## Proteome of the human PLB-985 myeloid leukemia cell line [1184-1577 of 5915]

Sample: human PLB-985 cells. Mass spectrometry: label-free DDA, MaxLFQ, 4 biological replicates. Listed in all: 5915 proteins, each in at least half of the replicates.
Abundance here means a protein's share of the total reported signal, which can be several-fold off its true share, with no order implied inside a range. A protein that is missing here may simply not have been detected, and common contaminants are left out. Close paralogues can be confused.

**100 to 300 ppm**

| gene | protein |
| --- | --- |
| ACSL1 | Long-chain-fatty-acid--CoA ligase 1 |
| ACSL4 | Long-chain-fatty-acid--CoA ligase 4 |
| ACTBL2 | Beta-actin-like protein 2 |
| ADNP | Activity-dependent neuroprotector homeobox protein |
| ADPGK | ADP-dependent glucokinase |
| AIP | AH receptor-interacting protein |
| ANKHD1 | Ankyrin repeat and KH domain-containing protein 1 |
| AP1G1 | AP-1 complex subunit gamma-1 |
| AP2B1 | AP-2 complex subunit beta |
| AP3B1 | AP-3 complex subunit beta-1 |
| APOBR | Apolipoprotein B receptor |
| APRT | Adenine phosphoribosyltransferase |
| AQR | RNA helicase aquarius |
| ARF4 | ADP-ribosylation factor 4 |
| ARFGEF1 | Brefeldin A-inhibited guanine nucleotide-exchange protein 1 |
| ARGLU1 | Arginine and glutamate-rich protein 1 |
| ARHGAP15 | Rho GTPase-activating protein 15 |
| ARHGAP17 | Rho GTPase-activating protein 17 |
| ARHGAP4 | Rho GTPase-activating protein 4 |
| ARHGEF6 | Rho guanine nucleotide exchange factor 6 |
| ARID1A | AT-rich interactive domain-containing protein 1A |
| ARMC6 | Armadillo repeat-containing protein 6 |
| ATP5IF1 | ATPase inhibitor, mitochondrial |
| ATP5MG | ATP synthase F(0) complex subunit g, mitochondrial |
| ATP6V1C1 | V-type proton ATPase subunit C 1 |
| AUP1 | Lipid droplet-regulating VLDL assembly factor AUP1 |
| BCAT1 | Branched-chain-amino-acid aminotransferase, cytosolic |
| BCAT2 | Branched-chain-amino-acid aminotransferase, mitochondrial |
| BMS1 | Ribosome biogenesis protein BMS1 homolog |
| BRD4 | Bromodomain-containing protein 4 |
| BYSL | Bystin |
| C9orf78 | Splicing factor C9orf78 |
| CA2 | Carbonic anhydrase 2 |
| CAB39 | Calcium-binding protein 39 |
| CCDC47 | PAT complex subunit CCDC47 |
| CDK11B/CDK11A | Cyclin-dependent kinase 11B |
| CELF2 | CUGBP Elav-like family member 2 |
| CENPF | Centromere protein F |
| CHD1L | Chromodomain-helicase-DNA-binding protein 1-like |
| CHD2 | Chromodomain-helicase-DNA-binding protein 2 |
| CHMP4B | Charged multivesicular body protein 4b |
| CHTOP | Chromatin target of PRMT1 protein |
| CISD2 | CDGSH iron-sulfur domain-containing protein 2 |
| CLASP2 | CLIP-associating protein 2 |
| CLPX | ATP-dependent clpX-like chaperone, mitochondrial |
| CNN2 | Calponin-2 |
| CNPY3 | Protein canopy homolog 3 |
| COPE | Coatomer subunit epsilon |
| COPS4 | COP9 signalosome complex subunit 4 |
| COX17 | Cytochrome c oxidase copper chaperone |
| CPD | Carboxypeptidase D |
| CPOX | Oxygen-dependent coproporphyrinogen-III oxidase, mitochondrial |
| CPSF1 | Cleavage and polyadenylation specificity factor subunit 1 |
| CPSF2 | Cleavage and polyadenylation specificity factor subunit 2 |
| CPSF7 | Cleavage and polyadenylation specificity factor subunit 7 |
| CSNK2A2 | Casein kinase II subunit alpha' |
| CSNK2B | Casein kinase II subunit beta |
| CSTB | Cystatin-B |
| CTBP1 | C-terminal-binding protein 1 |
| CUL1 | Cullin-1 |
| CYBB | NADPH oxidase 2 |
| CYCS | Cytochrome c |
| CYFIP1 | Cytoplasmic FMR1-interacting protein 1 |
| DCXR | L-xylulose reductase |
| DDX39A | ATP-dependent RNA helicase DDX39A |
| DDX54 | ATP-dependent RNA helicase DDX54 |
| DDX56 | Probable ATP-dependent RNA helicase DDX56 |
| DFFA | DNA fragmentation factor subunit alpha |
| DHCR24 | Delta(24)-sterol reductase |
| DLST | Dihydrolipoyllysine-residue succinyltransferase component of 2-oxoglutarate dehydrogenase complex, mitochondrial |
| DNAAF5 | Dynein axonemal assembly factor 5 |
| DNAJB1 | DnaJ homolog subfamily B member 1 |
| DNAJC3 | DnaJ homolog subfamily C member 3 |
| DNAJC9 | DnaJ homolog subfamily C member 9 |
| DNTTIP2 | Deoxynucleotidyltransferase terminal-interacting protein 2 |
| DPY30 | Protein dpy-30 homolog |
| DPYSL2 | Dihydropyrimidinase-related protein 2 |
| DYNC1I2 | Cytoplasmic dynein 1 intermediate chain 2 |
| DYNC1LI1 | Cytoplasmic dynein 1 light intermediate chain 1 |
| ECHDC1 | Ethylmalonyl-CoA decarboxylase |
| ECI1 | Enoyl-CoA delta isomerase 1, mitochondrial |
| EEA1 | Early endosome antigen 1 |
| EEF1E1 | Eukaryotic translation elongation factor 1 epsilon-1 |
| EIF4A2 | Eukaryotic initiation factor 4A-II |
| ELP1 | Elongator complex protein 1 |
| EMC1 | ER membrane protein complex subunit 1 |
| EMD | Emerin |
| ENSA | Alpha-endosulfine |
| ERLIN1 | Erlin-1 |
| ERLIN2 | Erlin-2 |
| EXOC4 | Exocyst complex component 4 |
| FAF2 | FAS-associated factor 2 |
| FAM120A | Constitutive coactivator of PPAR-gamma-like protein 1 |
| FAM162A | Protein FAM162A |
| FAM98B | Protein FAM98B |
| FANCI | Fanconi anemia group I protein |
| FDFT1 | Squalene synthase |
| FKBP2 | Peptidyl-prolyl cis-trans isomerase FKBP2 |
| FXR1 | RNA-binding protein FXR1 |
| GAPVD1 | GTPase-activating protein and VPS9 domain-containing protein 1 |
| GAR1 | H/ACA ribonucleoprotein complex subunit 1 |
| GET3 | ATPase GET3 |
| GGH | Gamma-glutamyl hydrolase |
| GMEB2 | Glucocorticoid modulatory element-binding protein 2 |
| GNB4 | Guanine nucleotide-binding protein subunit beta-4 |
| GNG5 | Guanine nucleotide-binding protein G(I)/G(S)/G(O) subunit gamma-5 |
| GNL2 | Nucleolar GTP-binding protein 2 |
| GNL3L | Guanine nucleotide-binding protein-like 3-like protein |
| GOLGB1 | Golgin subfamily B member 1 |
| GORASP2 | Golgi reassembly-stacking protein 2 |
| GRN | Progranulin |
| GSS | Glutathione synthetase |
| GTF3C5 | General transcription factor 3C polypeptide 5 |
| GYS1 | Glycogen [starch] synthase, muscle |
| H2AC21 | Histone H2A type 2-B |
| HAT1 | Histone acetyltransferase type B catalytic subunit |
| HBS1L | HBS1-like protein |
| HDAC2 | Histone deacetylase 2 |
| HM13 | Signal peptide peptidase |
| HMGCS1 | Hydroxymethylglutaryl-CoA synthase, cytoplasmic |
| HMGN5 | High mobility group nucleosome-binding domain-containing protein 5 |
| HMOX2 | Heme oxygenase 2 |
| HNRNPLL | Heterogeneous nuclear ribonucleoprotein L-like |
| HSD17B12 | Very-long-chain 3-oxoacyl-CoA reductase |
| HSPA4L | Heat shock 70 kDa protein 4L |
| HYPK | Huntingtin-interacting protein K |
| ICAM3 | Intercellular adhesion molecule 3 |
| IDE | Insulin-degrading enzyme |
| IDI1 | Isopentenyl-diphosphate Delta-isomerase 1 |
| IK | Protein Red |
| IKZF1 | DNA-binding protein Ikaros |
| INTS3 | Integrator complex subunit 3 |
| IPO9 | Importin-9 |
| JPT1 | Jupiter microtubule associated homolog 1 |
| KDM3B | Lysine-specific demethylase 3B |
| KIF11 | Kinesin-like protein KIF11 |
| KLC1 | Kinesin light chain 1 |
| KPNA1 | Importin subunit alpha-5 |
| KPNA4 | Importin subunit alpha-3 |
| LCP2 | Lymphocyte cytosolic protein 2 |
| LGALS9 | Galectin-9 |
| LIG3 | DNA ligase 3 |
| LRRC40 | Leucine-rich repeat-containing protein 40 |
| LSS | Lanosterol synthase |
| LYPLA2 | Acyl-protein thioesterase 2 |
| MACROD1 | ADP-ribose glycohydrolase MACROD1 |
| MAD1L1 | Mitotic spindle assembly checkpoint protein MAD1 |
| MAGOHB/MAGOH | Protein mago nashi homolog 2 |
| MANF | Mesencephalic astrocyte-derived neurotrophic factor |
| MARCKS | Myristoylated alanine-rich C-kinase substrate |
| MBNL1 | Muscleblind-like protein 1 |
| MCCC2 | Methylcrotonoyl-CoA carboxylase beta chain, mitochondrial |
| MCMBP | Mini-chromosome maintenance complex-binding protein |
| MIA3 | Transport and Golgi organization protein 1 homolog |
| MIX23 | Protein MIX23 |
| MMS19 | MMS19 nucleotide excision repair protein homolog |
| MOB1A | MOB kinase activator 1A |
| MPST | 3-mercaptopyruvate sulfurtransferase |
| MRPL37 | Large ribosomal subunit protein mL37 |
| MRPS22 | Small ribosomal subunit protein mS22 |
| MRPS27 | Small ribosomal subunit protein mS27 |
| MRPS5 | Small ribosomal subunit protein uS5m |
| MRPS9 | Small ribosomal subunit protein uS9m |
| MT2A/MT1G | Metallothionein-2 |
| MYCBP | c-Myc-binding protein |
| MYDGF | Myeloid-derived growth factor |
| MZB1 | Marginal zone B- and B1-cell-specific protein |
| NAE1 | NEDD8-activating enzyme E1 regulatory subunit |
| NCLN | BOS complex subunit NCLN |
| NDUFA4 | Cytochrome c oxidase subunit NDUFA4 |
| NDUFA8 | NADH dehydrogenase [ubiquinone] 1 alpha subcomplex subunit 8 |
| NDUFA9 | NADH dehydrogenase [ubiquinone] 1 alpha subcomplex subunit 9, mitochondrial |
| NDUFAB1 | Acyl carrier protein, mitochondrial |
| NDUFB10 | NADH dehydrogenase [ubiquinone] 1 beta subcomplex subunit 10 |
| NDUFS2 | NADH dehydrogenase [ubiquinone] iron-sulfur protein 2, mitochondrial |
| NDUFV1 | NADH dehydrogenase [ubiquinone] flavoprotein 1, mitochondrial |
| NIBAN1 | Protein Niban 1 |
| NIFK | MKI67 FHA domain-interacting nucleolar phosphoprotein |
| NKRF | NF-kappa-B-repressing factor |
| NLN | Neurolysin, mitochondrial |
| NMD3 | 60S ribosomal export protein NMD3 |
| NMT1 | Glycylpeptide N-tetradecanoyltransferase 1 |
| NOB1 | RNA-binding protein NOB1 |
| NOC4L | Nucleolar complex protein 4 homolog |
| NOP14 | Nucleolar protein 14 |
| NRDC | Nardilysin |
| NUP160 | Nuclear pore complex protein Nup160 |
| NUP54 | Nucleoporin p54 |
| NUP62 | Nuclear pore glycoprotein p62 |
| NUP85 | Nuclear pore complex protein Nup85 |
| OCIAD1 | OCIA domain-containing protein 1 |
| OGDH | 2-oxoglutarate dehydrogenase complex component E1 |
| OGT | UDP-N-acetylglucosamine--peptide N-acetylglucosaminyltransferase 110 kDa subunit |
| OXSR1 | Serine/threonine-protein kinase OSR1 |
| P4HA1 | Prolyl 4-hydroxylase subunit alpha-1 |
| PAPSS1 | Bifunctional 3'-phosphoadenosine 5'-phosphosulfate synthase 1 |
| PCM1 | Pericentriolar material 1 protein |
| PDCD6 | Programmed cell death protein 6 |
| PDE12 | 2',5'-phosphodiesterase 12 |
| PDXK | Pyridoxal kinase |
| PFDN1 | Prefoldin subunit 1 |
| PFKP | ATP-dependent 6-phosphofructokinase, platelet type |
| PGLS | 6-phosphogluconolactonase |
| PHPT1 | 14 kDa phosphohistidine phosphatase |
| PLCG2 | 1-phosphatidylinositol 4,5-bisphosphate phosphodiesterase gamma-2 |
| PLOD1 | Procollagen-lysine,2-oxoglutarate 5-dioxygenase 1 |
| PLOD3 | Multifunctional procollagen lysine hydroxylase and glycosyltransferase LH3 |
| PLRG1 | Pleiotropic regulator 1 |
| PML | Protein PML |
| POLDIP3 | Polymerase delta-interacting protein 3 |
| POLR1A | DNA-directed RNA polymerase I subunit RPA1 |
| POP1 | Ribonucleases P/MRP protein subunit POP1 |
| PPAT | Amidophosphoribosyltransferase |
| PPID | Peptidyl-prolyl cis-trans isomerase D |
| PPP1R12A | Protein phosphatase 1 regulatory subunit 12A |
| PPP2R2A | Serine/threonine-protein phosphatase 2A 55 kDa regulatory subunit B alpha isoform |
| PPP3CA | Protein phosphatase 3 catalytic subunit alpha |
| PRAM1 | PML-RARA-regulated adapter molecule 1 |
| PRCP | Lysosomal Pro-X carboxypeptidase |
| PRKAR1A | cAMP-dependent protein kinase type I-alpha regulatory subunit |
| PRKAR2A | cAMP-dependent protein kinase type II-alpha regulatory subunit |
| PRPF3 | U4/U6 small nuclear ribonucleoprotein Prp3 |
| PRPF4 | U4/U6 small nuclear ribonucleoprotein Prp4 |
| PSMB3 | Proteasome subunit beta type-3 |
| PSMD8 | 26S proteasome non-ATPase regulatory subunit 8 |
| PSME2 | Proteasome activator complex subunit 2 |
| PTK2B | Protein-tyrosine kinase 2-beta |
| PTPN11 | Tyrosine-protein phosphatase non-receptor type 11 |
| PWP1 | Periodic tryptophan protein 1 homolog |
| PXK | PX domain-containing protein kinase-like protein |
| PYCR2 | Pyrroline-5-carboxylate reductase 2 |
| RAB2A | Ras-related protein Rab-2A |
| RAC1 | Ras-related C3 botulinum toxin substrate 1 |
| RAD21 | Double-strand-break repair protein rad21 homolog |
| RAP1GDS1 | Rap1 GTPase-GDP dissociation stimulator 1 |
| RB1 | Retinoblastoma-associated protein |
| RBM10 | RNA-binding protein 10 |
| RBM22 | Pre-mRNA-splicing factor RBM22 |
| RBM25 | RNA-binding protein 25 |
| RFC1 | Replication factor C subunit 1 |
| RFC2 | Replication factor C subunit 2 |
| RFC3 | Replication factor C subunit 3 |
| RFC4 | Replication factor C subunit 4 |
| RFC5 | Replication factor C subunit 5 |
| RNASEH2A | Ribonuclease H2 subunit A |
| RNASET2 | Ribonuclease T2 |
| RNF114 | E3 ubiquitin-protein ligase RNF114 |
| RNF20 | E3 ubiquitin-protein ligase BRE1A |
| RNF40 | E3 ubiquitin-protein ligase BRE1B |
| RO60 | RNA-binding protein RO60 |
| ROCK1 | Rho-associated protein kinase 1 |
| RPA1 | Replication protein A 70 kDa DNA-binding subunit |
| RPA2 | Replication protein A 32 kDa subunit |
| RPA3 | Replication protein A 14 kDa subunit |
| RPF2 | Ribosome production factor 2 homolog |
| RPL35 | Large ribosomal subunit protein uL29 |
| RPL7L1 | Ribosomal protein uL30-like |
| RRM2 | Ribonucleoside-diphosphate reductase subunit M2 |
| RUFY1 | RUN and FYVE domain-containing protein 1 |
| S100A6 | Protein S100-A6 |
| SAMHD1 | Deoxynucleoside triphosphate triphosphohydrolase SAMHD1 |
| SCRIB | Protein scribble homolog |
| SDF2L1 | Stromal cell-derived factor 2-like protein 1 |
| SEC13 | Protein SEC13 homolog |
| SEC16A | Protein transport protein Sec16A |
| SEC22B | Vesicle-trafficking protein SEC22b |
| SEC24C | Protein transport protein Sec24C |
| SEC61B | Protein transport protein Sec61 subunit beta |
| SF3B4 | Splicing factor 3B subunit 4 |
| SF3B6 | Splicing factor 3B subunit 6 |
| SGTA | Small glutamine-rich tetratricopeptide repeat-containing protein alpha |
| SH3KBP1 | SH3 domain-containing kinase-binding protein 1 |
| SKIC8 | Superkiller complex protein 8 |
| SLTM | SAFB-like transcription modulator |
| SMARCD2 | SWI/SNF-related matrix-associated actin-dependent regulator of chromatin subfamily D member 2 |
| SMARCE1 | SWI/SNF-related matrix-associated actin-dependent regulator of chromatin subfamily E member 1 |
| SNRPC | U1 small nuclear ribonucleoprotein C |
| SNRPE | Small nuclear ribonucleoprotein E |
| SNW1 | SNW domain-containing protein 1 |
| SNX2 | Sorting nexin-2 |
| SNX3 | Sorting nexin-3 |
| SNX5 | Sorting nexin-5 |
| SPCS2 | Signal peptidase complex subunit 2 |
| SRCAP | Helicase SRCAP |
| SRI | Sorcin |
| SRPK1 | SRSF protein kinase 1 |
| SRRM1 | Serine/arginine repetitive matrix protein 1 |
| SRSF11 | Serine/arginine-rich splicing factor 11 |
| STAG2 | Cohesin subunit SA-2 |
| STMN2 | Stathmin-2 |
| STXBP2 | Syntaxin-binding protein 2 |
| SUMO1 | Small ubiquitin-related modifier 1 |
| SWAP70 | Switch-associated protein 70 |
| SYMPK | Symplekin |
| THOC1 | THO complex subunit 1 |
| THOC5 | THO complex subunit 5 |
| THUMPD1 | THUMP domain-containing protein 1 |
| THYN1 | Thymocyte nuclear protein 1 |
| TIAL1 | Nucleolysin TIAR |
| TIMM13 | Mitochondrial import inner membrane translocase subunit Tim13 |
| TIPRL | TIP41-like protein |
| TMA7 | Translation machinery-associated protein 7 |
| TMEM33 | Transmembrane protein 33 |
| TMX3 | Protein disulfide-isomerase TMX3 |
| TOMM22 | Mitochondrial import receptor subunit TOM22 homolog |
| TOMM5 | Mitochondrial import receptor subunit TOM5 homolog |
| TPM4 | Tropomyosin alpha-4 chain |
| TPP1 | Tripeptidyl-peptidase 1 |
| TRMT112 | Multifunctional methyltransferase subunit TRM112-like protein |
| TRNT1 | CCA tRNA nucleotidyltransferase 1, mitochondrial |
| TSFM | Elongation factor Ts, mitochondrial |
| TSNAX | Translin-associated protein X |
| TTI1 | TELO2-interacting protein 1 homolog |
| TUBA4A | Tubulin alpha-4A chain |
| TXLNA | Alpha-taxilin |
| TXNDC12 | Thioredoxin domain-containing protein 12 |
| TXNDC17 | Thioredoxin domain-containing protein 17 |
| UBE2C | Ubiquitin-conjugating enzyme E2 C |
| UBXN7 | UBX domain-containing protein 7 |
| UCHL3 | Ubiquitin carboxyl-terminal hydrolase isozyme L3 |
| UFM1 | Ubiquitin-fold modifier 1 |
| UQCRB | Cytochrome b-c1 complex subunit 7 |
| UQCRQ | Cytochrome b-c1 complex subunit 8 |
| URB1 | Nucleolar pre-ribosomal-associated protein 1 |
| UROD | Uroporphyrinogen decarboxylase |
| USP10 | Ubiquitin carboxyl-terminal hydrolase 10 |
| USP24 | Ubiquitin carboxyl-terminal hydrolase 24 |
| USP9X | Ubiquitin carboxyl-terminal hydrolase 9X |
| VWA8 | von Willebrand factor A domain-containing protein 8 |
| WBP11 | WW domain-binding protein 11 |
| WDHD1 | WD repeat and HMG-box DNA-binding protein 1 |
| WDR36 | WD repeat-containing protein 36 |
| XAB2 | Pre-mRNA-splicing factor SYF1 |
| XPO7 | Exportin-7 |
| YTHDF2 | YTH domain-containing family protein 2 |
| ZFR | Zinc finger RNA-binding protein |
| ZMPSTE24 | CAAX prenyl protease 1 homolog |
| ZNF326 | DBIRD complex subunit ZNF326 |
| ZNF638 | Zinc finger protein 638 |
| ZRANB2 | Zinc finger Ran-binding domain-containing protein 2 |

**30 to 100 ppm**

| gene name | protein |
| --- | --- |
| AASDHPPT | L-aminoadipate-semialdehyde dehydrogenase-phosphopantetheinyl transferase |
| ADRM1 | Proteasomal ubiquitin receptor ADRM1 |
| AHCTF1 | Protein ELYS |
| AKAP17A | A-kinase anchor protein 17A |
| ARHGAP10 | Rho GTPase-activating protein 10 |
| ASCC3 | Activating signal cointegrator 1 complex subunit 3 |
| ATP2B4 | Plasma membrane calcium-transporting ATPase 4 |
| CARS1 | Cysteine--tRNA ligase, cytoplasmic |
| CIRBP | Cold-inducible RNA-binding protein |
| COPS3 | COP9 signalosome complex subunit 3 |
| CUL3 | Cullin-3 |
| DAD1 | Dolichyl-diphosphooligosaccharide--protein glycosyltransferase subunit DAD1 |
| DAP | Death-associated protein 1 |
| DHFR | Dihydrofolate reductase |
| DICER1 | Endoribonuclease Dicer |
| DNAJC11 | DnaJ homolog subfamily C member 11 |
| EPB41 | Protein 4.1 |
| GLG1 | Golgi apparatus protein 1 |
| GOLPH3 | Golgi phosphoprotein 3 |
| H1-10 | Histone H1.10 |
| HIBCH | 3-hydroxyisobutyryl-CoA hydrolase, mitochondrial |
| ILKAP | Integrin-linked kinase-associated serine/threonine phosphatase 2C |
| LACTB2 | Endoribonuclease LACTB2 |
| LRBA | Lipopolysaccharide-responsive and beige-like anchor protein |
| MRPL38 | Large ribosomal subunit protein mL38 |
| MRPS16 | Small ribosomal subunit protein bS16m |
| MRPS2 | Small ribosomal subunit protein uS2m |
| NDUFA5 | NADH dehydrogenase [ubiquinone] 1 alpha subcomplex subunit 5 |
| NHP2 | H/ACA ribonucleoprotein complex subunit 2 |
| NSUN5 | 28S rRNA (cytosine-C(5))-methyltransferase |
| NT5C2 | Cytosolic purine 5'-nucleotidase |
| NUDT5 | ADP-sugar pyrophosphatase |
| OSTF1 | Osteoclast-stimulating factor 1 |
| PDXDC1 | Pyridoxal-dependent decarboxylase domain-containing protein 1 |
| PSMB4 | Proteasome subunit beta type-4 |
| PSMD9 | 26S proteasome non-ATPase regulatory subunit 9 |
| PTGES2 | Prostaglandin E synthase 2 |
| RBM26 | RNA-binding protein 26 |
| RPAP3 | RNA polymerase II-associated protein 3 |
| RRP9 | U3 small nucleolar RNA-interacting protein 2 |
| SNX1 | Sorting nexin-1 |
| SQSTM1 | Sequestosome-1 |
| STIM1 | Stromal interaction molecule 1 |
| TAOK3 | Serine/threonine-protein kinase TAO3 |
| TM9SF3 | Transmembrane 9 superfamily member 3 |
| TMCO1 | Calcium load-activated calcium channel |
| TMED2 | Transmembrane emp24 domain-containing protein 2 |
| TUBG1/TUBG2 | Tubulin gamma-1 chain |
| UBA3 | NEDD8-activating enzyme E1 catalytic subunit |
| UBL5 | Ubiquitin-like protein 5 |
| UBQLN1 | Ubiquilin-1 |
| UCK2 | Uridine-cytidine kinase 2 |
| WAS | Actin nucleation-promoting factor WAS |
| WDR77 | Methylosome protein WDR77 |